Title: gex-4, GPN-loop GTPase 3 in Caenorhabditis elegans [Q9XW68]

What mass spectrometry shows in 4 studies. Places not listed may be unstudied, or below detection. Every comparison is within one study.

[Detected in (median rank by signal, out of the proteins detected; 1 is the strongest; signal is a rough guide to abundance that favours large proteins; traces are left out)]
  whole organism; #2500 of 5300 (1 study)
  whole animal; #2600 of 4700 (2 studies)

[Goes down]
  day 6 vs day 0, wild type, in insoluble protein aggregates from Caenorhabditis elegans: quantified only in wt D0 (n=3)